== Mouse B-ALL with homozygous IL7R gain-of-function mutation versus normal bone marrow pro/pre-B cells ==

Mice carrying an activating insertion in exon 6 of Il7r on both alleles, expressed in lymphoid cells, all develop precursor B-cell acute lymphoblastic leukemia, with earlier onset than heterozygotes. The mutant IL-7 receptor signals constitutively through JAK/STAT5 and PI3K/mTOR. Sorted leukemic cells (CD19-positive, IgM- and IgD-negative) from bone marrow were compared with normal pro/pre-B precursors from control mice.

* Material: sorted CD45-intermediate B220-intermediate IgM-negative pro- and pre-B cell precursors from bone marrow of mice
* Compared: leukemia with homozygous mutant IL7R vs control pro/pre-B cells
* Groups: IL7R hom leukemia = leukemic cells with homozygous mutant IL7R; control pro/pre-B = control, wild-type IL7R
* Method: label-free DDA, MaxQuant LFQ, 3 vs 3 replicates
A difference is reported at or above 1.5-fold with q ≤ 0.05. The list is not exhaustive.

Of 4026 proteins tested, 248 were higher and 190 lower in “IL7R hom leukemia” than in “control pro/pre-B”.

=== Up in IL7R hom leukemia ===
symbol	name	factor	consistent_replicates
Enpep	Glutamyl aminopeptidase	290×	2/2
Cyb5a	Cytochrome b5	8.4×	3/3
Bcl11a	BCL11 transcription factor A	7×	3/3
Grap2	GRB2-related adaptor protein 2	6.6×	3/3
Polr1a	DNA-directed RNA polymerase I subunit RPA1	6.1×	3/3
Cd74	H-2 class II histocompatibility antigen gamma chain	5.6×	2/2
Capn2	Calpain-2 catalytic subunit	5.5×	3/3
Gbp2	Guanylate-binding protein 2	5.5×	3/3
Hk2	Hexokinase-2	5.1×	3/3
Gvin1	Interferon-induced very large GTPase 1	5.1×	3/3
Gimap4	GTPase IMAP family member 4	5.1×	3/3
Gfra2	GDNF family receptor alpha-2	4.4×	3/3
Ngly1	Peptide-N(4)-(N-acetyl-beta-glucosaminyl)asparagine amidase	4.4×	3/3
Sdhaf2	Succinate dehydrogenase assembly factor 2, mitochondrial	4.1×	3/3
Ankrd52	Serine/threonine-protein phosphatase 6 regulatory ankyrin repeat subunit C	4×	3/3
Zhx2	Zinc fingers and homeoboxes protein 2	3.6×	3/3
Igll1	Immunoglobulin lambda-like polypeptide 1	3.6×	3/3
Gbp3	Guanylate-binding protein 3	3.5×	3/3
Mzb1	Marginal zone B- and B1-cell-specific protein	3.5×	3/3
Utp4	U3 small nucleolar RNA-associated protein 4 homolog	3.5×	3/3
Pnp	Purine nucleoside phosphorylase	3.5×	3/3
Gbp5	Guanylate-binding protein 5	3.4×	3/3
Eif1a	Eukaryotic translation initiation factor 1A	3.3×	3/3
Clip1	CAP-Gly domain-containing linker protein 1	3.3×	3/3
Cyp51a1	Lanosterol 14-alpha demethylase	3.3×	3/3
Golph3	Golgi phosphoprotein 3	3.3×	3/3
Unc13d	Protein unc-13 homolog D	3.2×	2/2
Ppp1cc	Serine/threonine-protein phosphatase PP1-gamma catalytic subunit	3.1×	3/3
Tk1	Thymidine kinase, cytosolic	3.1×	3/3
Bag2	BAG family molecular chaperone regulator 2	3.1×	3/3
Gnl3	Guanine nucleotide-binding protein-like 3	3×	3/3
Noc3l	Nucleolar complex protein 3 homolog	2.8×	3/3
Ipo4	Importin-4	2.7×	3/3
Pdlim2	PDZ and LIM domain protein 2	2.7×	3/3
Prkar2b	cAMP-dependent protein kinase type II-beta regulatory subunit	2.7×	2/2
Cyfip1	Cytoplasmic FMR1-interacting protein 1	2.6×	3/3
Nle1	Notchless protein homolog 1	2.5×	3/3
Akr7a2	Aflatoxin B1 aldehyde reductase member 2	2.5×	3/3
Psph	Phosphoserine phosphatase	2.5×	3/3
Ftsj3	pre-rRNA 2'-O-ribose RNA methyltransferase FTSJ3	2.5×	3/3
Pgm1	Phosphoglucomutase-1	2.5×	3/3
Mov10	Putative helicase MOV-10	2.5×	3/3
Kcmf1	E3 ubiquitin-protein ligase KCMF1	2.5×	3/3
Ipo8	Importin-8	2.5×	3/3
E2f4	Transcription factor E2F4	2.5×	3/3
Rpf2	Ribosome production factor 2 homolog	2.4×	3/3
Cebpz	CCAAT/enhancer-binding protein zeta	2.4×	3/3
Plec	Plectin	2.4×	3/3
Fabp5	Fatty acid-binding protein 5	2.4×	3/3
Hacd3	Very-long-chain (3R)-3-hydroxyacyl-CoA dehydratase 3	2.4×	3/3
Pwp2	Periodic tryptophan protein 2 homolog	2.4×	3/3
Rrs1	Ribosome biogenesis regulatory protein homolog	2.4×	3/3
Pus1	Pseudouridylate synthase 1 homolog	2.3×	3/3
Capns1	Calpain small subunit 1	2.3×	3/3
Bdh1	D-beta-hydroxybutyrate dehydrogenase, mitochondrial	2.3×	3/3
Edaradd	Ectodysplasin-A receptor-associated adapter protein	2.3×	2/2
Pdcd11	Protein RRP5 homolog	2.3×	3/3
Srek1	Splicing regulatory glutamine/lysine-rich protein 1	2.3×	3/3
Gstp1/Gstp2	Glutathione S-transferase P 1	2.3×	3/3
Mybbp1a	Myb-binding protein 1A	2.3×	3/3
Rplp1	Large ribosomal subunit protein P1	2.3×	3/3
Wdr75	WD repeat-containing protein 75	2.2×	3/3
Rrp1b	Ribosomal RNA processing protein 1 homolog B	2.2×	3/3
Sdad1	Protein SDA1 homolog	2.2×	3/3
Mycbp2	E3 ubiquitin-protein ligase MYCBP2	2.2×	3/3
Riox1	Ribosomal oxygenase 1	2.2×	3/3
Utp20	Small subunit processome component 20 homolog	2.2×	3/3
Pigu	GPI-anchor transamidase component PIGU	2.2×	3/3
Pomp	Proteasome maturation protein	2.2×	2/2
Nedd4	E3 ubiquitin-protein ligase NEDD4	2.2×	3/3
Cisd1	CDGSH iron-sulfur domain-containing protein 1	2.2×	3/3
Utp6	U3 small nucleolar RNA-associated protein 6 homolog	2.1×	3/3
Nifk	MKI67 FHA domain-interacting nucleolar phosphoprotein	2.1×	3/3
Ddx56	Probable ATP-dependent RNA helicase DDX56	2.1×	3/3
Dnajc17	DnaJ homolog subfamily C member 17	2.1×	3/3
Cluh	Clustered mitochondria protein homolog	2.1×	3/3
Dph1	2-(3-amino-3-carboxypropyl)histidine synthase subunit 1	2.1×	3/3
Polr1c	DNA-directed RNA polymerases I and III subunit RPAC1	2.1×	3/3
Rasgrp2	RAS guanyl-releasing protein 2	2.1×	3/3
Larp1	La-related protein 1	2.1×	3/3
Nol6	Nucleolar protein 6	2.1×	3/3
Wdr43	WD repeat-containing protein 43	2.1×	3/3
Fam136a	Protein FAM136A	2.1×	3/3
Polr1d	DNA-directed RNA polymerases I and III subunit RPAC2	2.1×	3/3
Mphosph10	U3 small nucleolar ribonucleoprotein protein MPP10	2.1×	3/3
Mrpl10	Large ribosomal subunit protein uL10m	2.1×	3/3
Ddx18	ATP-dependent RNA helicase DDX18	2×	3/3
Nip7	60S ribosome subunit biogenesis protein NIP7 homolog	2×	3/3
Ngdn	Neuroguidin	2×	3/3
Glrx3	Glutaredoxin-3	2×	3/3
Kyat3	Kynurenine--oxoglutarate transaminase 3	2×	3/3
Ddx27	Probable ATP-dependent RNA helicase DDX27	2×	3/3
Rpl27a	Large ribosomal subunit protein uL15	2×	3/3
Sh3bp1	SH3 domain-binding protein 1	2×	3/3
Mtap	S-methyl-5'-thioadenosine phosphorylase	2×	3/3
Ube2d3/Ube2d2	Ubiquitin-conjugating enzyme E2 D3	2×	3/3
Ncln	BOS complex subunit NCLN	2×	3/3
Pno1	RNA-binding protein PNO1	2×	3/3
Pigs	GPI-anchor transamidase component PIGS	2×	3/3
Utp15	U3 small nucleolar RNA-associated protein 15 homolog	2×	3/3
Surf4	Surfeit locus protein 4	2×	3/3
Nom1	Nucleolar MIF4G domain-containing protein 1	2×	3/3
Noc2l	Nucleolar complex protein 2 homolog	2×	3/3
Rbm19	Probable RNA-binding protein 19	1.9×	3/3
Imp4	U3 small nucleolar ribonucleoprotein protein IMP4	1.9×	3/3
Hmgcs1	Hydroxymethylglutaryl-CoA synthase, cytoplasmic	1.9×	3/3
Wdr12	Ribosome biogenesis protein WDR12	1.9×	3/3
Xpot	Exportin-T	1.9×	3/3
Rtn3	Reticulon-3	1.9×	3/3
Slc25a22	Mitochondrial glutamate carrier 1	1.9×	3/3
Nol11	Nucleolar protein 11	1.9×	3/3
Pck2	Phosphoenolpyruvate carboxykinase [GTP], mitochondrial	1.9×	3/3
Imp3	U3 small nucleolar ribonucleoprotein protein IMP3	1.9×	3/3
Llph	Protein LLP homolog	1.9×	3/3
Nop14	Nucleolar protein 14	1.9×	3/3
Dcaf13	DDB1- and CUL4-associated factor 13	1.9×	3/3
Rcl1	RNA 3'-terminal phosphate cyclase-like protein	1.9×	3/3
Adsl	Adenylosuccinate lyase	1.9×	3/3
Npm1	Nucleophosmin	1.9×	3/3
Uhrf2	E3 ubiquitin-protein ligase UHRF2	1.9×	3/3
Rrp12	RRP12-like protein	1.9×	3/3
Rrp9	U3 small nucleolar RNA-interacting protein 2	1.9×	3/3
Rpl32	Large ribosomal subunit protein eL32	1.9×	3/3
Urb1	Nucleolar pre-ribosomal-associated protein 1	1.9×	3/3
Prrc1	Protein PRRC1	1.9×	3/3
Gmpr2	GMP reductase 2	1.8×	3/3
Lrrc8c	Volume-regulated anion channel subunit LRRC8C	1.8×	3/3
Brix1	Ribosome biogenesis protein BRX1 homolog	1.8×	3/3
Tbc1d10c	Carabin	1.8×	3/3
Akr1e2	1,5-anhydro-D-fructose reductase	1.8×	3/3
Wdr3	WD repeat-containing protein 3	1.8×	3/3
Nsun5	28S rRNA (cytosine-C(5))-methyltransferase	1.8×	3/3
Wrnip1	ATPase WRNIP1	1.8×	3/3
Alg2	Alpha-1,3/1,6-mannosyltransferase ALG2	1.8×	3/3
Pde2a	cGMP-dependent 3',5'-cyclic phosphodiesterase	1.8×	3/3
Nolc1	Nucleolar and coiled-body phosphoprotein 1	1.8×	3/3
Ergic1	Endoplasmic reticulum-Golgi intermediate compartment protein 1	1.8×	3/3
Ptpn18	Tyrosine-protein phosphatase non-receptor type 18	1.8×	3/3
Ppa1	Inorganic pyrophosphatase	1.8×	3/3
Tbl3	Transducin beta-like protein 3	1.8×	3/3
Fdps	Farnesyl pyrophosphate synthase	1.8×	3/3
Pigt	GPI-anchor transamidase component PIGT	1.8×	3/3
Vwa5a	von Willebrand factor A domain-containing protein 5A	1.8×	3/3
Psme1	Proteasome activator complex subunit 1	1.8×	3/3
Lpcat1	Lysophosphatidylcholine acyltransferase 1	1.8×	3/3
Fasn	Fatty acid synthase	1.8×	3/3
Txnrd1	Thioredoxin reductase 1, cytoplasmic	1.8×	3/3
Tsr1	Pre-rRNA-processing protein TSR1 homolog	1.8×	3/3
Ap1g2	AP-1 complex subunit gamma-like 2	1.8×	3/3
Apex1	DNA repair nuclease/redox regulator APEX1	1.8×	3/3
Nme2	Nucleoside diphosphate kinase B	1.8×	3/3
Utp14a	U3 small nucleolar RNA-associated protein 14 homolog A	1.8×	3/3
Mrto4	mRNA turnover protein 4 homolog	1.7×	3/3
Pes1	Pescadillo homolog	1.7×	3/3
Utp3	Something about silencing protein 10	1.7×	3/3
Aldh18a1	Delta-1-pyrroline-5-carboxylate synthase	1.7×	3/3
Lap3	Cytosol aminopeptidase	1.7×	3/3
Rpl10/Rpl10l	Large ribosomal subunit protein uL16	1.7×	3/3
Mta1	Metastasis-associated protein MTA1	1.7×	3/3
Aven	Cell death regulator Aven	1.7×	3/3
Gmds	GDP-mannose 4,6 dehydratase	1.7×	3/3
Nop16	Nucleolar protein 16	1.7×	3/3
Stau1	Double-stranded RNA-binding protein Staufen homolog 1	1.7×	3/3
Mak16	Protein MAK16 homolog	1.7×	3/3
Ybx3	Y-box-binding protein 3	1.7×	3/3
Rsl1d1	Ribosomal L1 domain-containing protein 1	1.7×	3/3
Nol10	Nucleolar protein 10	1.7×	3/3
Canx	Calnexin	1.7×	3/3
Gls	Glutaminase kidney isoform, mitochondrial	1.7×	3/3
Snrpe	Small nuclear ribonucleoprotein E	1.7×	3/3
Noc4l	Nucleolar complex protein 4 homolog	1.7×	3/3
Psme2	Proteasome activator complex subunit 2	1.7×	3/3
Bop1	Ribosome biogenesis protein BOP1	1.7×	3/3
Rrp7a	Ribosomal RNA-processing protein 7 homolog A	1.7×	3/3
Ttll12	Tubulin--tyrosine ligase-like protein 12	1.7×	3/3
Tbce	Tubulin-specific chaperone E	1.7×	3/3
Sar1a	Small COPII coat GTPase SAR1A	1.7×	3/3
Slx9	Ribosome biogenesis protein SLX9 homolog	1.7×	3/3
Btf3	Transcription factor BTF3	1.7×	3/3
Abcf2	ATP-binding cassette sub-family F member 2	1.6×	3/3
Utp18	U3 small nucleolar RNA-associated protein 18 homolog	1.6×	3/3
Pccb	Propionyl-CoA carboxylase beta chain, mitochondrial	1.6×	3/3
Gars1	Glycine--tRNA ligase	1.6×	3/3
Aarsd1	Alanyl-tRNA editing protein Aarsd1	1.6×	3/3
Mphosph6	M-phase phosphoprotein 6	1.6×	3/3
Ipo5	Importin-5	1.6×	3/3
Elp3	Elongator complex protein 3	1.6×	3/3
Map3k20	Mitogen-activated protein kinase kinase kinase 20	1.6×	3/3
Rasal3	RAS protein activator like-3	1.6×	3/3
Bzw2	eIF5-mimic protein 1	1.6×	3/3
Eif2b2	Translation initiation factor eIF2B subunit beta	1.6×	3/3
Camk2d	Calcium/calmodulin-dependent protein kinase type II subunit delta	1.6×	3/3
Papss1	Bifunctional 3'-phosphoadenosine 5'-phosphosulfate synthase 1	1.6×	3/3
Nop2	28S rRNA (cytosine-C(5))-methyltransferase	1.6×	3/3
Ebna1bp2	Probable rRNA-processing protein EBP2	1.6×	3/3
Krr1	KRR1 small subunit processome component homolog	1.6×	3/3
Stt3a	Dolichyl-diphosphooligosaccharide--protein glycosyltransferase subunit STT3A	1.6×	3/3
Erap1	Endoplasmic reticulum aminopeptidase 1	1.6×	3/3
Mrfap1	MORF4 family-associated protein 1	1.6×	3/3
Def6	Differentially expressed in FDCP 6	1.6×	3/3
Slc7a5	Large neutral amino acids transporter small subunit 1	1.6×	3/3
Naa25	N-alpha-acetyltransferase 25, NatB auxiliary subunit	1.6×	3/3
Gphn	Gephyrin	1.6×	3/3
Rps17	Small ribosomal subunit protein eS17	1.6×	3/3
Pcca	Propionyl-CoA carboxylase alpha chain, mitochondrial	1.6×	3/3
Aatf	Protein AATF	1.6×	3/3
Ostf1	Osteoclast-stimulating factor 1	1.6×	3/3
Ahcyl1	S-adenosylhomocysteine hydrolase-like protein 1	1.6×	3/3
Rpl37a	Large ribosomal subunit protein eL43	1.6×	3/3
Ola1	Obg-like ATPase 1	1.6×	3/3
Slc25a4	ADP/ATP translocase 1	1.6×	3/3
Ttc27	Tetratricopeptide repeat protein 27	1.6×	3/3
Arf4	ADP-ribosylation factor 4	1.6×	3/3
Rpl7l1	Large ribosomal subunit protein uL30-like 1	1.6×	3/3
Phax	Phosphorylated adapter RNA export protein	1.6×	3/3
Tbrg4	FAST kinase domain-containing protein 4	1.6×	3/3
Haus4	HAUS augmin-like complex subunit 4	1.5×	3/3
Rpl36	Large ribosomal subunit protein eL36	1.5×	3/3
Eno1	Alpha-enolase	1.5×	3/3
Hgh1	Protein HGH1 homolog	1.5×	3/3
Znrd2	Protein ZNRD2	1.5×	3/3
Adk	Adenosine kinase	1.5×	3/3
Utp11	Probable U3 small nucleolar RNA-associated protein 11	1.5×	3/3
Ddx52	Probable ATP-dependent RNA helicase DDX52	1.5×	3/3
Cmss1	Protein CMSS1	1.5×	3/3
Mif	Macrophage migration inhibitory factor	1.5×	3/3
G3bp1	Ras GTPase-activating protein-binding protein 1	1.5×	3/3
Serbp1	SERPINE1 mRNA-binding protein 1	1.5×	3/3
Ddx21	Nucleolar RNA helicase 2	1.5×	3/3
Angel2	Protein angel homolog 2	1.5×	3/3
Cad	Multifunctional protein CAD	1.5×	3/3

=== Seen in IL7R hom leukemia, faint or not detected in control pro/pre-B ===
gene_name	name	replicates_detected
Myh10	Myosin-10	3/3
Tubb3	Tubulin beta-3 chain	3/3
Mtatp8	ATP synthase F(0) complex subunit 8	3/3
Sil1	Nucleotide exchange factor SIL1	3/3
Clgn	Calmegin	3/3
Atp5mk	ATP synthase F(0) complex subunit k, mitochondrial	3/3
Tbc1d4	TBC1 domain family member 4	3/3
Prmt7	Protein arginine N-methyltransferase 7	3/3
Prkch	Protein kinase C eta type	3/3
S100a4	Protein S100-A4	3/3
Asns	Asparagine synthetase [glutamine-hydrolyzing]	3/3
Arrb2	Beta-arrestin-2	3/3
Acbd6	Acyl-CoA-binding domain-containing protein 6	3/3
Cers2	Ceramide synthase 2	3/3
Slc7a1	High affinity cationic amino acid transporter 1	3/3
Prkca	Protein kinase C alpha type	3/3
Ctnnd1	Catenin delta-1	3/3

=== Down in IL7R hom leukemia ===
gene	description	factor	consistent_replicates
Blvrb	Flavin reductase (NADPH)	16×	3/3
H1-2	Histone H1.2	13×	3/3
Dok3	Docking protein 3	13×	3/3
Hspa2	Heat shock-related 70 kDa protein 2	10×	3/3
Hvcn1	Voltage-gated hydrogen channel 1	8.6×	2/2
Bach2	Transcription regulator protein BACH2	7.6×	3/3
Cd72	B-cell differentiation antigen CD72	7.1×	2/2
Ddah2	Putative hydrolase DDAH2	6×	3/3
Cnp	2',3'-cyclic-nucleotide 3'-phosphodiesterase	5.7×	3/3
Pyhin1/Ifi214	Pyrin and HIN domain-containing protein 1	5.5×	3/3
Med6	Mediator of RNA polymerase II transcription subunit 6	4.5×	3/3
Syk	Tyrosine-protein kinase SYK	4.1×	3/3
Gsn	Gelsolin	4×	3/3
Pgm2l1	Glucose 1,6-bisphosphate synthase	4×	3/3
Rag2	V(D)J recombination-activating protein 2	3.8×	3/3
Pycard	Apoptosis-associated speck-like protein containing a CARD	3.8×	3/3
Cotl1	Coactosin-like protein	3.5×	3/3
Arhgap17	Rho GTPase-activating protein 17	3.4×	3/3
Ehd4	EH domain-containing protein 4	3.3×	3/3
Pafah1b3	Platelet-activating factor acetylhydrolase IB subunit alpha1	3.2×	3/3
Cd38	ADP-ribosyl cyclase/cyclic ADP-ribose hydrolase 1	3×	3/3
Lrch3	DISP complex protein LRCH3	2.9×	2/2
Samhd1	Deoxynucleoside triphosphate triphosphohydrolase SAMHD1	2.8×	3/3
H1-1	Histone H1.1	2.8×	3/3
Fmnl1	Formin-like protein 1	2.7×	3/3
Kdm1b	Lysine-specific histone demethylase 1B	2.7×	3/3
Tifa	TRAF-interacting protein with FHA domain-containing protein A	2.7×	3/3
Rab43	Ras-related protein Rab-43	2.6×	3/3
Rps28	Small ribosomal subunit protein eS28	2.6×	3/3
H1-3	Histone H1.3	2.6×	3/3
Hist1h2bp/H2bc12/H2bc4/…	Histone H2B type 1-P	2.5×	3/3
Gclc	Glutamate--cysteine ligase catalytic subunit	2.4×	3/3
Lyn	Tyrosine-protein kinase Lyn	2.4×	3/3
Ftl1	Ferritin light chain 1	2.4×	3/3
Stk26	Serine/threonine-protein kinase 26	2.4×	2/2
Swap70	Switch-associated protein 70	2.4×	3/3
Dock8	Dedicator of cytokinesis protein 8	2.3×	2/2
Adam10	Disintegrin and metalloproteinase domain-containing protein 10	2.3×	3/3
Rab21	Ras-related protein Rab-21	2.3×	3/3
Nfatc2ip	NFATC2-interacting protein	2.3×	3/3
Eps8	Epidermal growth factor receptor kinase substrate 8	2.3×	3/3
Vamp3	Vesicle-associated membrane protein 3	2.3×	3/3
Lactb	Serine beta-lactamase-like protein LACTB, mitochondrial	2.3×	3/3
Blnk	B-cell linker protein	2.3×	2/2
Slc12a6	Solute carrier family 12 member 6	2.3×	3/3
H4c1	Histone H4	2.2×	3/3
Zeb2	Zinc finger E-box-binding homeobox 2	2.2×	3/3
Sirt7	NAD-dependent protein deacetylase sirtuin-7	2.2×	3/3
Atp6v1g1	V-type proton ATPase subunit G 1	2.2×	3/3
Stx7	Syntaxin-7	2.2×	3/3
Phactr4	Phosphatase and actin regulator 4	2.2×	3/3
Hspa4l	Heat shock 70 kDa protein 4L	2.2×	3/3
Tspan14	Tetraspanin-14	2.1×	3/3
Iqgap1	Ras GTPase-activating-like protein IQGAP1	2.1×	3/3
Marcks	Myristoylated alanine-rich C-kinase substrate	2.1×	3/3
Plekha2	Pleckstrin homology domain-containing family A member 2	2.1×	3/3
Tcf3	Transcription factor E2-alpha	2.1×	3/3
Phf2	Lysine-specific demethylase PHF2	2.1×	3/3
Plcl2	Inactive phospholipase C-like protein 2	2.1×	3/3
Pou2af1	POU domain class 2-associating factor 1	2.1×	3/3
Cmtm7	CKLF-like MARVEL transmembrane domain-containing protein 7	2.1×	3/3
H1-4	Histone H1.4	2×	3/3
Nat2	Arylamine N-acetyltransferase 2	2×	3/3
Prorsd1	Prolyl-tRNA synthetase associated domain-containing protein 1	2×	3/3
Mki67	Proliferation marker protein Ki-67	2×	3/3
Arhgap25	Rho GTPase-activating protein 25	2×	3/3
Dip2b	Disco-interacting protein 2 homolog B	2×	3/3
Adgre5	Adhesion G protein-coupled receptor E5	2×	3/3
Sp3	Transcription factor Sp3	2×	3/3
Acsl4	Long-chain-fatty-acid--CoA ligase 4	2×	3/3
Pgp	Glycerol-3-phosphate phosphatase	2×	3/3
Usf1	Upstream stimulatory factor 1	2×	3/3
Suv39h1	Histone-lysine N-methyltransferase SUV39H1	1.9×	2/2
Gdi1	Rab GDP dissociation inhibitor alpha	1.9×	3/3
H3c2	Histone H3.2	1.9×	3/3
Anxa2	Annexin A2	1.9×	3/3
Ptma	Prothymosin alpha	1.9×	3/3
Cdkn1b	Cyclin-dependent kinase inhibitor 1B	1.9×	2/2
Q80X32	UPF0461 protein C5orf24 homolog	1.9×	3/3
Nptn	Neuroplastin	1.9×	3/3
Msh3	DNA mismatch repair protein Msh3	1.9×	3/3
Kifc1	Kinesin-like protein KIFC1	1.9×	3/3
Calm3/Calm2/Calm1	Calmodulin-3	1.9×	3/3
Spin1	Spindlin-1	1.9×	3/3
Smap2	Stromal membrane-associated protein 2	1.9×	3/3
Rab22a	Ras-related protein Rab-22A	1.8×	2/2
Thap11	THAP domain-containing protein 11	1.8×	3/3
Dbnl	Drebrin-like protein	1.8×	3/3
Cdca8	Borealin	1.8×	3/3
Spty2d1	Protein SPT2 homolog	1.8×	3/3
Hagh	Hydroxyacylglutathione hydrolase, mitochondrial	1.8×	2/2
Ikzf1	DNA-binding protein Ikaros	1.8×	3/3
Ptprcap	Protein tyrosine phosphatase receptor type C-associated protein	1.8×	3/3
Sp2	Transcription factor Sp2	1.8×	3/3
Fxn	Frataxin, mitochondrial	1.8×	3/3
Bcl7a	B-cell CLL/lymphoma 7 protein family member A	1.8×	3/3
Brd9	Bromodomain-containing protein 9	1.8×	3/3
Irf4	Interferon regulatory factor 4	1.8×	3/3
Ivd	Isovaleryl-CoA dehydrogenase, mitochondrial	1.8×	3/3
H1-5	Histone H1.5	1.8×	3/3
Fam107b	Protein FAM107B	1.8×	3/3
Epb41l2	Band 4.1-like protein 2	1.8×	3/3
Btf3l4	Transcription factor BTF3 homolog 4	1.8×	3/3
Prpf18	Pre-mRNA-splicing factor 18	1.8×	2/2
Atl2	Atlastin-2	1.8×	3/3
Csrp1	Cysteine and glycine-rich protein 1	1.8×	3/3
Fgd3	FYVE, RhoGEF and PH domain-containing protein 3	1.8×	3/3
Plekhf2	Pleckstrin homology domain-containing family F member 2	1.8×	3/3
Rab11b/Rab11a	Ras-related protein Rab-11B	1.7×	3/3
Srsf4	Serine/arginine-rich splicing factor 4	1.7×	3/3
Rab5b	Ras-related protein Rab-5B	1.7×	3/3
Dcxr	L-xylulose reductase	1.7×	2/2
Dbi	Acyl-CoA-binding protein	1.7×	3/3
Ube2h	Ubiquitin-conjugating enzyme E2 H	1.7×	3/3
Kras	GTPase KRas	1.7×	3/3
Myo18a	Unconventional myosin-XVIIIa	1.7×	3/3
Fbxo22	F-box only protein 22	1.7×	3/3
Nsf	Vesicle-fusing ATPase	1.7×	3/3
Myb	Transcriptional activator Myb	1.7×	3/3
Wdr26	WD repeat-containing protein 26	1.7×	3/3
Ccm2	Cerebral cavernous malformations protein 2 homolog	1.7×	3/3
Arhgap27	Rho GTPase-activating protein 27	1.7×	3/3
Cdkn2aip	CDKN2A-interacting protein	1.7×	3/3
Nme3	Nucleoside diphosphate kinase 3	1.7×	3/3
Rad51ap1	RAD51-associated protein 1	1.7×	3/3
Ranbp9	Ran-binding protein 9	1.7×	3/3
Nr2c2	Nuclear receptor subfamily 2 group C member 2	1.7×	3/3
Auh	Methylglutaconyl-CoA hydratase, mitochondrial	1.7×	2/2
Wasf2	Actin-binding protein WASF2	1.7×	3/3
H2az2/H2az1	Histone H2A.V	1.6×	3/3
Abi1	Abl interactor 1	1.6×	3/3
Pml	Protein PML	1.6×	3/3
Stk4	Serine/threonine-protein kinase 4	1.6×	3/3
Incenp	Inner centromere protein	1.6×	3/3
Nit1	Deaminated glutathione amidase	1.6×	3/3
Smg6	Telomerase-binding protein EST1A	1.6×	3/3
Dek	Protein DEK	1.6×	3/3
Rap1a	Ras-related protein Rap-1A	1.6×	3/3
Hmgb2	High mobility group protein B2	1.6×	3/3
Ccdc61	Centrosomal protein CCDC61	1.6×	3/3
Gpkow	G-patch domain and KOW motifs-containing protein	1.6×	2/2
Sptbn1	Spectrin beta chain, non-erythrocytic 1	1.6×	3/3
Psme4	Proteasome activator complex subunit 4	1.6×	3/3
Actb	Actin, cytoplasmic 1	1.6×	3/3
Capza2	F-actin-capping protein subunit alpha-2	1.6×	3/3
Wdr76	WD repeat-containing protein 76	1.6×	3/3
Gins3	DNA replication complex GINS protein PSF3	1.6×	3/3
Cpsf7	Cleavage and polyadenylation specificity factor subunit 7	1.6×	3/3
Dnajc5	DnaJ homolog subfamily C member 5	1.6×	3/3
Creb1	Cyclic AMP-responsive element-binding protein 1	1.6×	3/3
Idh1	Isocitrate dehydrogenase [NADP] cytoplasmic	1.6×	3/3
Icam2	Intercellular adhesion molecule 2	1.6×	3/3
Kif2c	Kinesin-like protein KIF2C	1.6×	3/3
Cep43	Centrosomal protein 43	1.6×	3/3
Mbd2	Methyl-CpG-binding domain protein 2	1.6×	3/3
Rad21	Double-strand-break repair protein rad21 homolog	1.6×	3/3
Gnas	Guanine nucleotide-binding protein G(s) subunit alpha isoforms short	1.6×	3/3
Eloa	Elongin-A	1.6×	3/3
Ercc6l	DNA excision repair protein ERCC-6-like	1.6×	3/3
Acadvl	Very long-chain specific acyl-CoA dehydrogenase, mitochondrial	1.6×	3/3
Gne	Bifunctional UDP-N-acetylglucosamine 2-epimerase/N-acetylmannosamine kinase	1.6×	3/3
Nmral1	NmrA-like family domain-containing protein 1	1.6×	3/3
Smc1a	Structural maintenance of chromosomes protein 1A	1.6×	3/3
Stag1	Cohesin subunit SA-1	1.5×	3/3
Il16	Pro-interleukin-16	1.5×	3/3
Apip	Methylthioribulose-1-phosphate dehydratase	1.5×	3/3
Smarcc2	SWI/SNF complex subunit SMARCC2	1.5×	3/3
Traf6	TNF receptor-associated factor 6	1.5×	3/3
Tmpo	Lamina-associated polypeptide 2, isoforms alpha/zeta	1.5×	3/3
Plpbp	Pyridoxal phosphate homeostasis protein	1.5×	3/3
Atp6v1a	V-type proton ATPase catalytic subunit A	1.5×	3/3
Rfx1	MHC class II regulatory factor RFX1	1.5×	3/3
Pou2f1	POU domain, class 2, transcription factor 1	1.5×	3/3
Golga5	Golgin subfamily A member 5	1.5×	3/3
Cyfip2	Cytoplasmic FMR1-interacting protein 2	1.5×	3/3
Mtmr1	Phosphatidylinositol-3-phosphate phosphatase MTMR1	1.5×	3/3
Snip1	Smad nuclear-interacting protein 1	1.5×	3/3
Dffa	DNA fragmentation factor subunit alpha	1.5×	3/3
Msl3	MSL complex subunit 3	1.5×	3/3
Fam50a	Protein FAM50A	1.5×	3/3
Far1	Fatty acyl-CoA reductase 1	1.5×	3/3
Stk38	Serine/threonine-protein kinase 38	1.5×	3/3
Arpc3	Actin-related protein 2/3 complex subunit 3	1.5×	3/3

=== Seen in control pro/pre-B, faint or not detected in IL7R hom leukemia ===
gene	protein	replicates_detected
Dntt	DNA nucleotidylexotransferase	3/3
Chmp1b1/Chmp1b2	Charged multivesicular body protein 1B1	3/3
Klf13	Krueppel-like factor 13	3/3
Ppm1e	Protein phosphatase 1E	3/3
Steap4	Metalloreductase STEAP4	3/3
Serinc5	Serine incorporator 5	3/3
Pop5	Ribonuclease P/MRP protein subunit POP5	3/3

Enpep (BP-1), the surrogate light chain component lambda5 (Igll1) and the transcription factor Bcl11a are higher in the leukemias, consistent with arrest at precursor stages. Dok3, CD72, Syk and Rag2 are lower, and TdT (Dntt) was not detected in the leukemic cells. Each leukemia is an independent clonal tumour, and the comparison sets IgM-negative leukemic cells against a mixed pool of normal precursor stages.